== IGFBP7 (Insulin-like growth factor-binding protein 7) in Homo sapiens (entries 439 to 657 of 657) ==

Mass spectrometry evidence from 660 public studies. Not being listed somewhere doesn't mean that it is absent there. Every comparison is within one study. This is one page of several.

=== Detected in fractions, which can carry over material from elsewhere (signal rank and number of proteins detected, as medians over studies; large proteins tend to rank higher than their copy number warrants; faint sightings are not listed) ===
• fibroblasts, organelles | rank 1600 of 6700 (1 study)
• fibroblasts, organelles (Homo sapiens with Murine respirovirus) | rank 1700 of 6700 (1 study)

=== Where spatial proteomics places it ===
• endoplasmic reticulum (UniProt gives secreted) | MRC-5 cells, fibroblasts, CFBE41o- cells, A549 cells

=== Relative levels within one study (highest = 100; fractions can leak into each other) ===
• kidney cancer cell lines 100, thyroid cancer cells 64, central nervous system cancer cell lines 59, skin cancer cell lines 42, down to large intestine cancer cell lines 5
• HCC1569 cells 100, BT-549 cells 72, HCC1937 cells 17, SK-BR-3 cells 10, down to LCC2 cells 5
• HCC1143 cells 100, MDA-MB-157 cells 92, CAL-51 cells 63, HCC38 cells 20, down to T47D cells 8
• MDA-MB-231 cells 100, BT-549 cells 47, HCC1937 cells 12, HCC1599 cells 8, down to SUM185PE cells 6
• hepatic stellate cells 100, liver sinusoidal endothelial cells 13, Kupffer cells 2, hepatocytes 1
• foreskin fibroblasts 100, embryoid bodies 21, induced pluripotent stem cells 6
• foreskin fibroblasts 100, embryoid bodies 54, embryonic stem cells 40
• foreskin fibroblasts 100, embryoid bodies 83, embryonic stem cells 24
• adipose-derived mesenchymal stromal cells culture medium 100, dermal fibroblasts culture medium 48, adipose-derived mesenchymal stromal cells extracellular vesicles 2, dermal fibroblasts extracellular vesicles 1
• OCI-AML5 cells 100, Mono-Mac-6 cells 92, MM6 cells 68, NB4 cells 46, down to HL-60 cells 5
• RPMI-7951 cells 100, G-361 cells 72, SK-MEL-1 cells 13, A375 cells 6, down to SH-4 cells 4
• Kasumi-10 cells 100, SUP-B15 cells 83, 697 cells 68, LC4-1 cells 57, down to TALL-104 cells 5
• iPSC-derived endothelial cells 100, HUVEC 49
• fractions of trophectoderm stem cells: extracellular vesicles 100, nanovesicles 17, whole 12
• pelvis 100, vertebra 80, skull 48
• RPE1 cells 100, U2OS cells 7, HEK293T cells 1, HCT116 cells 1
• SNU-182 cells 100, HLF cells 64, HLE cells 49, PH5CH hepatocytes 22, down to Hep3B cells 8
• LPS141 cells 100, A431 cells 65, SK-MEL-2 cells 29, NCI-H1975 cells 10, down to BLM cells 7
• cancer-associated fibroblasts culture medium 100, colorectal cancer cell lines culture medium 12, lung cancer cell lines culture medium 11, pancreatic cancer cell lines culture medium 8
• SNU-182 cells 100, HLF cells 64, HLE cells 50, PH5CH-LTm cells 29, down to Hep3B cells 8
• NCI-H23 cells culture medium 100, NCI-H1437 cells culture medium 68, NCI-H1975 cells culture medium 12
• astrocytes 100, GIN31 cells 58, GIN28 cells 14, GIN8 cells 13
• GIN31 cells membranes 100, astrocytes membranes 68, GIN8 cells membranes 17, GIN28 cells membranes 15
• pancreatic stellate cells 100, PANC-1 and stellate cell co-culture 17
• pancreatic stellate cells 100, PANC-1 and stellate cell co-culture 24
• KURAMOCHI cells 100, SK-OV-3 cells 15, CaOV3 cells 3
• NOMO-1 cells 100, MOLM-16 cells 45
• fractions of aorta: whole extract 100, anion exchange early peak 20, anion exchange late peak 8
• fractions of aorta: heparin cation exchange peak 100, whole extract 6, anion exchange late peak 1
• fractions of MDA-MB-231 cells: motile vesicles 100, large extracellular vesicles 91, blebbisomes 52, small extracellular vesicles 20

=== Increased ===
• 6 Gy irradiation (48 h) vs untreated, in PBRM1 knockout cells, in human 1BR3-hTERT immortalized fibroblasts: 2.4x (n=2)
• cisplatin vs dimethylformamide vehicle, in human A549 lung carcinoma cells: 2x (n=5)
• 4 Gy ionizing radiation vs unirradiated, both control siRNA, in human A549 lung carcinoma cells: 2.4x (n=3)
• severe calcific aortic stenosis vs non-stenotic controls, in aortic valve tissue from human patients: 2x (n=9)
• osteogenic induction for 14 days vs growth medium (day 0), mock control cells, in human ASC/TERT1 adipose-derived mesenchymal stem cells carrying an empty vector: 7.1x (n=3)
• osteogenic induction for 14 days vs growth medium (day 0), control shRNA cells, in human ASC/TERT1 adipose-derived mesenchymal stem cells carrying a control shRNA vector: 3.8x (n=3)
• triple-negative breast tumor vs matched adjacent non-tumor tissue, in surgically resected breast tissue from patients with triple-negative breast cancer: 2.1x (n=9)
• BT-549 triple-negative breast cancer cells vs non-tumorigenic MCF-10A cells, in human BT-549 breast cancer cells vs human MCF-10A breast epithelial cells: 3.1x (n=9)
• alpha variant SARS-CoV-2 (7 days) vs not infected, in human Calu-3 lung adenocarcinoma cells: 1.4x (n=3)
• 3 µM Compound X (18 h) vs DMSO vehicle, in primary human intrahepatic cholangiocytes grown in culture: 1.6x (n=3)
• primary colorectal cancer tumour vs normal colon tissue, in formalin-fixed paraffin-embedded tissue from colorectal cancer patients: 5.3x (n=16)
• colorectal cancer tumor vs adjacent normal tissue, in colon tissue from colorectal cancer patients: 3.2x (n=45)
• colorectal cancer vs adenoma, in colorectal carcinoma tissue vs colorectal adenoma tissue: 4.2x (n=30)
• 1% O2 vs 20% O2 for 7 days, in primary human coronary artery endothelial cells cultured for 7 days: 1.7x (n=5)
• wild-type anastellin (30 µM, 24 h) vs untreated, in conditioned basal media from primary human coronary artery smooth muscle cells: 3.4x (n=3)
• L37AY40A mutant anastellin (30 µM, 24 h) vs untreated, in conditioned basal media from primary human coronary artery smooth muscle cells: 6.6x (n=3)
• Plasmax vs EMEM culture medium, in human CRL-1620 brain cancer cells: quantified only in Plasmax (n=3)
• PIM3 overexpression vs empty vector control, in stably transduced human cultured cells: 2.8x (n=3)
• Torin vs DMSO, in cultured human cells (FamC set): 1.8x (n=4)
• Torin vs DMSO, in cultured human cells (FamB set): 2.3x (n=4)
• Torin plus ATR inhibitor vs Torin alone, in cultured human cells (FamB set): 1.6x (n=4)
• FBL knockdown vs scrambled control, 48 h, in cultured human cells: 1.6x (n=3)
• FBL knockdown vs scrambled control, 96 h, in cultured human cells: 1.6x (n=3)
• LIN28B siRNA vs non-targeting control siRNA, in human Daoy medulloblastoma cells: 1.7x (n=3)
• embryoid bodies vs iPSCs, in embryoid bodies differentiated from human hi12 iPSCs vs human hi12 induced pluripotent stem cells: 3.2x (n=3)
• embryoid body differentiation vs undifferentiated stem cells, in embryoid bodies differentiated from human HS980 embryonic stem cells vs human HS980 embryonic stem cells: 3.3x (n=3)
• Q-VD-OPh vs DMSO vehicle, in normal human epidermal keratinocytes cultured from neonatal foreskin: quantified only in Q-VD-OPh (n=3)
• 1 uM niclosamide vs DMSO, in human foreskin fibroblasts (HFF): 3.6x (n=3, technical repeats)
• 10 uM niclosamide vs DMSO, in human foreskin fibroblasts (HFF): 4.5x (n=3, technical repeats)
• differentiated glioma cells vs glioma stem-like cells, in conditioned medium of patient-derived human glioblastoma cell lines MGG4, MGG6 and MGG8: 11x (n=3)
• gefitinib-resistant HCC827/GR vs parental HCC827, in human HCC827 lung adenocarcinoma cells: quantified only in GR resistant (n=3)
• AOX expression in COX6B1 knockout vs COX6B1 knockout, in human HEK293 cells: 1.8x (n=3)
• ATP5F1B knockout vs wild type, in human HEK293 cells: quantified only in ATP5F1B KO (n=3)
• PNPLA3-I148M vs wild-type PNPLA3, in human Hep3B hepatoma cells with endogenous PNPLA3 (HiBiT-tagged): 1.4x (n=8)
• PNPLA3-I148M vs wild-type PNPLA3, both treated with oleic acid for 16 h, in human Hep3B hepatoma cells with endogenous PNPLA3 (HiBiT-tagged): 1.5x (n=8)
• simvastatin (25 µM, 48 h) vs vehicle control, in human HepG2 cells: 2.1x (n=3, technical repeats)
• CD44 siRNA knockdown vs control, in human Hs578T breast cancer cells: 1.3x (n=3)
• miR-940 overexpression vs control pre-miR transfection, in human HT-1080 fibrosarcoma cells: 2.2x (n=4)
• ionizing radiation-induced senescence vs proliferating cells, in human hTERT RPE-1 retinal pigment epithelial cells: 3.3x (n=4)
• replicative senescent vs proliferative, in NP-40-insoluble fraction of human IMR90 lung fibroblasts: 1.9x (n=4)
• replicative senescent vs proliferative, in NP-40-soluble fraction of human IMR90 lung fibroblasts: 1.6x (n=4)
• replicative senescent vs proliferative, both ATP-supplemented, in NP-40-soluble fraction of human IMR90 lung fibroblasts: 1.6x (n=4)
• replicative senescent vs proliferative, in total lysate of human IMR90 lung fibroblasts: 1.8x (n=4)
• replicative senescent vs proliferative cells, in human IMR90 lung fibroblasts: 1.6x (n=4)
• replicative senescence vs proliferative, in human IMR90 lung fibroblasts: 1.5x (n=4)
• induced hepatocytes vs iPSCs, both control, in induced hepatocytes differentiated from human iPSCs in culture vs human induced pluripotent stem cells: quantified only in iHep control (n=5)
• pro-fibrotic conditions (no bFGF, higher seeding density) vs control (bFGF), in decellularized extracellular matrix deposited by iPSC-derived cardiac fibroblasts: 5.1x (n=3)
• day 60 vs day 5 of maturation, cTnC D65A mutant, in human iPSC-derived cardiomyocytes: 6.8x (n=3)
• iPSC-derived endothelial cells (day 21) vs undifferentiated iPSCs, in human iPSC-derived endothelial cells vs human induced pluripotent stem cells: quantified only in iEC (n=3)
• day 17 of differentiation vs day 0, in human induced pluripotent stem cells differentiated into keratinocytes in culture: quantified only in Day 17 (n=5)
• pitavastatin (24 h) vs DMSO, in BRAF-inhibitor resistant cells, in human K029A melanoma cells: 2.5x (n=3)
• TGF-β1 (48 h) vs untreated, in culture medium of human kidney PDGFRβ+ mesenchymal cells: 1.9x (n=3)
• TGF-β1 (72 h) vs untreated, in culture medium of human kidney PDGFRβ+ mesenchymal cells: 2.4x (n=3)
• TGF-β1 (96 h) vs untreated, in culture medium of human kidney PDGFRβ+ mesenchymal cells: 2.6x (n=3)
• liver metastasis vs normal adjacent colon mucosa, in liver tissue of patients with metastatic colorectal cancer vs colon tissue of patients with metastatic colorectal cancer: 7.1x (n=4)
• lymphocyte-rich hepatocellular carcinoma vs adjacent normal tissue, in formalin-fixed paraffin-embedded liver tissue from patients with hepatocellular carcinoma: 2.9x (n=13)
• severe alcohol-related hepatitis vs healthy liver, in RIPA-soluble protein fraction of human liver tissue: 7.9x (n=11)
• TGF-β1 vs untreated, in human LX-2 hepatic stellate cell line lysates: 1.9x (n=6)
• TGF-β1 vs untreated, in conditioned medium of human LX-2 hepatic stellate cell line: 1.9x (n=4)
• CD44 siRNA knockdown vs control, in human MDA-MB-231 breast cancer cells: 1.5x (n=3)
• palbociclib (7 days) vs DMSO, in serum-containing medium, in human MDA-MB-231 breast cancer cells: 2.3x (n=2)
• palbociclib (7 days) vs DMSO, serum-free medium for the last 24 h, in human MDA-MB-231 breast cancer cells: 2.4x (n=3)
• Melbourne Medium vs conventional DMEM, both in 2D culture, in human MDA-MB-231 breast cancer cells: 1.8x (n=4)
• MDA-MB-231 triple-negative breast cancer cells vs non-tumorigenic MCF-10A cells, in human MDA-MB-231 breast cancer cells vs human MCF-10A breast epithelial cells: 10x (n=9)
• baicalein vs control, both stimulated with TGF-β1, in human MRC-5 lung fibroblast cells: 2.4x (n=3)
• IGF1 supplementation vs none, day 5 of differentiation, in primary human myotubes differentiated in culture from skeletal muscle myoblasts in serum-free medium: 1.8x (n=4)
• day 10 vs day 1 of differentiation, with IGF1, in primary human myotubes differentiated in culture from skeletal muscle myoblasts in serum-free medium: 2.4x (n=4)
• TGFb1 (20 ng/ml, 5 h) vs untreated, both with control siRNA, in conditioned medium of immortalized Duchenne muscular dystrophy human myotubes: 6.4x (n=3)
• TGFb1 (20 ng/ml, 5 h) vs untreated, both with SETDB1 knockdown, in conditioned medium of immortalized Duchenne muscular dystrophy human myotubes: 5.5x (n=3)
• acinar cell carcinoma vs normal, in formalin-fixed paraffin-embedded pancreas tissue from people: 2.7x (n=9)
• pancreatoblastoma vs normal, in formalin-fixed paraffin-embedded pancreas tissue from people: 4.3x (n=9)
• pancreatic ductal adenocarcinoma vs normal, in formalin-fixed paraffin-embedded pancreas tissue from people: 5.4x (n=9)
• IL-1β priming vs unprimed, in conditioned medium of placenta-derived mesenchymal stromal cells from human donors: 2x (n=3)
• day 18 vs day 0 of neuronal induction, 2D culture, in human ReNcell neural stem cells differentiated into neurons: 2.7x (n=2)
• day 3 vs day 0 of neuronal induction, 3D culture, in human ReNcell neural stem cells differentiated into neurons: 2.9x (n=2)
• day 8 vs day 0 of neuronal induction, 3D culture, in human ReNcell neural stem cells differentiated into neurons: 2.6x (n=2)
• day 18 vs day 0 of neuronal induction, 3D culture, in human ReNcell neural stem cells differentiated into neurons: 2.8x (n=2)
• palbociclib 6 days vs 2 days, in human RPE1 cells arrested in G1 with palbociclib: 1.5x (n=3)
• palbociclib alone (enlarged) vs palbociclib plus Torin1 for 6 days, in human RPE1 cells arrested in G1 with palbociclib: 1.4x (n=3)
• 3D culture vs 2D culture, in human SK-HEP-1 hepatocellular carcinoma cells: 2.4x (n=4)
• CDS2 knockout vs control sgRNA, in human SK-MEL-2 melanoma cells: 2.4x (n=4)
• leiomyosarcoma vs undifferentiated pleomorphic sarcoma, in formalin-fixed paraffin-embedded soft tissue sarcoma tumours from patients: 1.5x (n=10)
• temozolomide for 3 days vs untreated, in human U251 glioblastoma cells under continuous temozolomide treatment: 1.8x (n=5)
• temozolomide for 6 days vs untreated, in human U251 glioblastoma cells under continuous temozolomide treatment: 1.9x (n=5)
• TBXT-inhibiting DARPin D4 vs control DARPin E3_5, both with non-targeting sgRNA, in human UM-Chor1 chordoma cells expressing Cas9: 2.2x (n=3)
• TBXT-inhibiting DARPin D4 vs control DARPin E3_5, both with IGFBP3 knockout, in human UM-Chor1 chordoma cells expressing Cas9: 1.5x (n=3)
• reconditioning with whole blood vs decellularized, in tissue-engineered human veins: 3.2x (n=15)
• aging vs control, in human WI-38 fibroblast cells: 2.2x

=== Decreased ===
• 22Rv1 prostate cancer cells vs benign RWPE-1 cells, both in MEM, in human 22Rv1 prostate cancer cells vs human RWPE-1 benign prostate epithelial cells: quantified only in RWPE-1 MEM (n=3)
• NS1 G184R vs NS1 G184 virus (dsRNA-binding mutant, F103/M106 background), in human A549 cells: quantified only in dsRBD mutant FM G184 (n=6)
• HSL siRNA knockdown vs control GFP siRNA, in conditioned medium of human adipocytes differentiated in culture from adipose-derived stem cells: 2.4x (n=8)
• about 31-33 weeks vs about 20 weeks of gestation, in albumin-depleted amniotic fluid from pregnant women: 1.9x (n=7)
• SARS-CoV-2 infection vs mock, in primary human brain astrocytes cultured from healthy cortical tissue: 1.7x (n=3)
• HIV-1 and SARS-CoV-2 co-infection vs mock, in primary human brain astrocytes cultured from healthy cortical tissue: 2.2x (n=3)
• COVID-19 patients vs healthy controls, in high-abundance-protein-depleted serum from adult humans: 1.5x (n=7)
• CHIR99021 plus IFN-gamma vs untreated, in concentrated conditioned medium of human bone marrow-derived multipotent stromal cells cultured in serum-free medium: 1.6x (n=4)
• prototypic OROV BeAn infection vs mock, in brain organoids derived from human induced pluripotent stem cells: quantified only in Mock (n=3)
• novel reassortant OROV infection vs mock, in brain organoids derived from human induced pluripotent stem cells: quantified only in Mock (n=3)
• SARS-CoV-2 infection (24 h) vs mock, in human Calu-3 cells: 1.9x (n=3)
• complicated lesion vs atheromatous plaque, in human carotid artery tissue: quantified only in Atheroma (n=5)
• 0.1% blood spike-in vs no blood, in cerebrospinal fluid from human donors: 1.7x (n=4)
• 1% blood spike-in vs no blood, in cerebrospinal fluid from human donors: 2.9x (n=4)
• DTT vs no DTT, both with PDGF, in human dermal fibroblasts: 1.6x (n=3)
• 5 µM FRB44 vs untreated, in patient-derived GNS166 glioma stem cells cultured as adherent neural stem cell cultures: 1.9x (n=4)
• 5 µM FRB56 vs untreated, in patient-derived GNS166 glioma stem cells cultured as adherent neural stem cell cultures: 2.2x (n=4)
• hypoxia (1% O2, 1 week) vs normoxia (21% O2), in human HEK293 wild-type cells: 1.8x (n=3)
• monkeypox virus infection (24 h) vs mock infection (24 h), in human HFF-1 foreskin fibroblast cells: 4.4x (n=5)
• vaccinia virus 12 h vs 18 h mock, in human HFFF-TERT fibroblasts: 2.2x (n=3)
• vaccinia virus 18 h vs 18 h mock, in human HFFF-TERT fibroblasts: 2.6x (n=3)
• MVA infection (2 h) vs mock-infected, in human HFFF-TERT telomerase-immortalised foreskin fibroblasts: 1.9x (n=2)
• MVA infection (4 h) vs mock-infected, in human HFFF-TERT telomerase-immortalised foreskin fibroblasts: 3x (n=2)
• MVA infection (8 h) vs mock-infected, in human HFFF-TERT telomerase-immortalised foreskin fibroblasts: 4.1x (n=2)
• MVA infection (12 h) vs mock-infected, in human HFFF-TERT telomerase-immortalised foreskin fibroblasts: 5.4x (n=2); this study has 2 more such comparisons
• narciclasine (24 h) vs DMSO, in human HMC3 microglial cells: 3.5x (n=3)
• Torin2 (24 h) vs DMSO, in human HMC3 microglial cells: 2x (n=3)
• PSTK knockout vs wild type, in human HT-1080 cells: 1.8x (n=5)
• PRDX6 siRNA vs non-targeting siRNA, in senescent cells, in ionizing radiation-induced senescent human hTERT RPE-1 cells: 2.8x (n=8)
• iPSC 201B7 vs parental dermal fibroblasts, in human induced pluripotent stem cells 201B7 vs human dermal fibroblasts HDF1388 in culture: quantified only in Fibroblasts (n=3)
• aneurysm tissue without thrombus vs control aorta, in infrarenal abdominal aorta tissue from human adults: 3.1x (n=5)
• passage 0 vs day 17 of differentiation, in human induced pluripotent stem cells differentiated into keratinocytes in culture: 1.8x (n=5)
• chronic BRAF-inhibitor resistant vs parental, both DMSO-treated, in human K029A melanoma cells: 4x (n=3)
• pitavastatin plus GGPP vs pitavastatin alone, in BRAF-inhibitor resistant cells, in human K029A melanoma cells: 2.4x (n=3)
• day 34 vs day 22 of differentiation, in kidney organoids differentiated from human induced pluripotent stem cells: 1.8x (n=3)
• differentiation day 1 (24 h) vs proliferating myoblasts (day -1), in immortalized human KM155C25 skeletal muscle satellite cells: 2.2x (n=3)
• differentiation day 2 (48 h) vs proliferating myoblasts (day -1), in immortalized human KM155C25 skeletal muscle satellite cells: 2.4x (n=3)
• differentiation day 3 (72 h) vs proliferating myoblasts (day -1), in immortalized human KM155C25 skeletal muscle satellite cells: 2x (n=3)
• differentiation day 4 (96 h) vs proliferating myoblasts (day -1), in immortalized human KM155C25 skeletal muscle satellite cells: 1.6x (n=3)
• hepatocellular carcinoma vs intrahepatic cholangiocarcinoma on normal liver, in fresh-frozen tumour tissue from patients with liver or bile duct cancers: 11x (n=6)
• LNCaP prostate cancer cells vs benign RWPE-1 cells, both in MEM, in human LNCaP prostate cancer cells vs human RWPE-1 benign prostate epithelial cells: quantified only in RWPE-1 MEM (n=3)
• A-83-01 vs no inhibitor, both with TGFb, in human LX2 hepatic stellate cells: 1.6x (n=3)
• doxycycline-induced expanded PABPN1 (Ala16) vs vehicle, in cytosolic fraction of human MB135 myoblasts with inducible PABPN1 Ala16: 1.5x (n=3)
• TR-57 (150 nM, 48 h) vs DMSO vehicle, in human MDA-MB-231 triple-negative breast cancer cells: 1.6x (n=11)
• SARS-CoV-2 infection (72 h) vs mock infection, in primary human nasal epithelial cells differentiated at air-liquid interface: 2.4x (n=6)
• SHP099 vs DMSO, in conditioned medium of human pancreatic stellate cells: 2.2x (n=3)
• PC3 prostate cancer cells vs benign RWPE-1 cells, both in MEM, in human PC3 prostate cancer cells vs human RWPE-1 benign prostate epithelial cells: quantified only in RWPE-1 MEM (n=3)
• 12 h after enzymatic dissociation vs undissociated monolayer, in human induced pluripotent stem cell-derived retinal pigment epithelium monolayers: 1.9x (n=3)
• 48 h after enzymatic dissociation vs undissociated monolayer, in human induced pluripotent stem cell-derived retinal pigment epithelium monolayers: 1.8x (n=3)
• ST8Sia2 siRNA silencing vs transfection reagent alone, both infected with T. cruzi, in human SH-SY5Y neuroblastoma cells infected with Trypanosoma cruzi: 1.8x (n=3)
• 7 days after wounding vs 1 day after wounding, in full-thickness skin biopsies from leg wounds of healthy older adults: 1.3x (n=14)
• 500 nM decitabine vs untreated, in human SKOV3-IP1 ovarian cancer cells: 1.6x (n=3)
• MZ1-resistant vs parental, in human SUM159 breast cancer cells: 2.3x (n=4)
• postoperative leakage vs no leakage, day 3 after surgery, in postoperative abdominal drain fluid from patients after pancreatic surgery: 2.1x (n=14)
• SW620 vs SW480 cells, in human SW620 colorectal adenocarcinoma cells vs human SW480 colorectal adenocarcinoma cells: 14x (n=3)
• Semliki Forest virus infection vs mock, in human THP-1 cells: 2.9x (n=4)
• TNF plus cycloheximide (24 h) vs before treatment, in culture supernatant of human THP-1 cells: 5.8x (n=4)
• prostratin vs untreated, in human U1 promonocytic cells latently infected with HIV-1: 2.3x (n=3)
• DON plus prostratin vs untreated, in human U1 promonocytic cells latently infected with HIV-1: 1.4x (n=3)
• temozolomide for 21 days vs untreated, in human U251 glioblastoma cells under continuous temozolomide treatment: 1.5x (n=5)
• TNF plus Smac mimetic plus IDN-6556 (3 h) vs untreated, in culture supernatant of human U937 cells: 3.6x (n=4)
• TNF plus Smac mimetic plus IDN-6556 (7 h) vs untreated, in culture supernatant of human U937 cells: 17x (n=4)
• IDN-6556 added to TNF plus Smac mimetic (7 h), in culture supernatant of human U937 cells: 11x (n=4)
• prostratin vs untreated, in human U937 promonocytic cells: 1.7x (n=3)
• DON plus prostratin vs untreated, in human U937 promonocytic cells: 1.7x (n=3)
• CKD stage 5 vs healthy controls, in urine of adult people: 2.3x (n=6)
• CKD stage 5 vs CKD stage 1, in urine of adult people: 2.6x (n=9)

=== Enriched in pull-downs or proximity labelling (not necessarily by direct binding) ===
• biotinylated glycoproteins vs non-biotinylated background, TECPR2 mutant cells, in culture medium of human 293T cells: 24x (n=4)

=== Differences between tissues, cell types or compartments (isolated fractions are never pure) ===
• anion exchange late peak vs protein extract, in guanidine-HCl extracts of thoracic aortic aneurysm tissue from patients: 11x lower (n=4)
• anion exchange early peak vs protein extract, in guanidine-HCl extracts of thoracic aortic aneurysm tissue from patients: 4.9x lower (n=3)
• anion exchange late peak vs early peak, in guanidine-HCl extracts of thoracic aortic aneurysm tissue from patients: 2.7x lower (n=3)
• heparin cation exchange peak vs protein extract, in guanidine-HCl extracts of thoracic aortic aneurysm tissue from patients: 16x higher (n=4)
• blood outgrowth endothelial cells vs umbilical vein endothelial cells, both untreated, in Homo sapiens: 6.9x higher (n=3)
• extracellular vesicles vs neat plasma, in Homo sapiens blood plasma: 2.1x higher (n=2, technical repeats)
• CAF secretome vs colorectal cancer cell secretome, in Homo sapiens culture medium: 6.1x higher (n=9)
• cancer-associated fibroblasts vs cancer cell lines, in Homo sapiens: 42x higher (n=3)
• isolated cerebral vessels vs bulk cortical tissue, in cortical brain tissue of healthy adult humans: 6.9x higher (n=4)
• extracellular vesicles vs input CSF, in Homo sapiens cerebrospinal fluid: 3.4x lower (n=2, technical repeats)
• cultured fibroblasts vs cultured keratinocytes, in Homo sapiens: 2.2x lower (n=5)
• fibroblasts vs iPSCs, in Homo sapiens: 15x higher (n=3)
• foreskin fibroblasts vs H9 embryonic stem cells, in Homo sapiens: 2.4x higher (n=3)
• foreskin fibroblasts vs HS980 embryonic stem cells, in Homo sapiens: 3.9x higher (n=3)
• hepatic stellate cells vs hepatocytes, in Homo sapiens: 280x higher (n=3)
• HepG2 cells vs PH5CH hepatocytes, in Homo sapiens: quantified only in PH5CH (n=3)
• HLE cells vs PH5CH hepatocytes, in Homo sapiens: 2.2x higher (n=3)
• HUVECs vs iPSCs, in Homo sapiens: quantified only in HUVEC (n=3)
• KURAMOCHI vs OVSAHO cells, in Homo sapiens: quantified only in KURAMOCHI (n=6)
• KURAMOCHI vs NIHOVCAR3 cells, in Homo sapiens: quantified only in KURAMOCHI (n=6)
• KURAMOCHI vs CAOV3 cells, in Homo sapiens: 35x higher (n=6)
• liver sinusoidal endothelial cells vs hepatocytes, in Homo sapiens: 37x higher (n=3)
• MoVes vs small EVs, in extracellular vesicles from human MDA-MB-231 breast cancer cells: 5.3x higher (n=3)
• extracellular vesicle fraction vs soluble factor fraction, in serum-free conditioned medium of human MRC5 lung fibroblasts: 6.3x lower (n=5)
• islets vs exocrine tissue, non-pregnant, in Homo sapiens: 3x higher (n=6)
• stroma vs tumor epithelium, in Homo sapiens: 5.3x higher (n=15)
• skull vs pelvis, in Homo sapiens: 2x lower (n=15)
• skull vs vertebra, in Homo sapiens: 1.7x lower (n=15)
• fibroblast-like synoviocytes vs mesenchymal stromal cells, in Homo sapiens: 5.3x lower (n=5)
• extracellular vesicles vs whole cell lysate, in Homo sapiens trophectoderm stem cells: 6.9x higher (n=6)